**Slc9a2 Sodium/hydrogen exchanger 2 in Mus musculus**

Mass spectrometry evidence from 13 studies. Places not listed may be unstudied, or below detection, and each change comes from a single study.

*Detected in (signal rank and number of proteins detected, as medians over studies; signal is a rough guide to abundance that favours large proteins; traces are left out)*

- intestinal crypts; no. 1100 of 4100 (1 study)
- intestinal epithelial cells; no. 2900 of 7300 (1 study)
- large intestine; no. 3400 of 7300 (1 study)
- colon; no. 3800 of 8800 (1 study)
- kidney tubules; no. 3500 of 6100 (2 studies, 3300 to 3700)
- stomach; no. 4300 of 7400 (2 studies, 4100 to 4400)
- kidney; no. 5800 of 11000 (1 study)
- kidney glomerulus; no. 5500 of 8800 (1 study)
- liver; no. 7300 of 11000 (1 study)

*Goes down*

- CMTR1 conditional knockout (Emx1-Cre) vs wild type [hippocampus of 10-week-old male mice]: 2.1-fold (n=4)
- wild-type Citrobacter rodentium infection vs uninfected [intestinal epithelial cells isolated from the colon of mice]: 1.7-fold (n=2)
- liver-specific Uox knockout vs control [kidney of mice with hepatocyte-specific Uox deletion and control mice]: 2.2-fold (n=6)

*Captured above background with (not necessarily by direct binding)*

- neurofascin-155-TurboID proximity labelling vs no-TurboID control [streptavidin pull-downs from sternocleidomastoid muscle of biotin-injected mice]: quantified only in Nfasc-TurboID (n=2)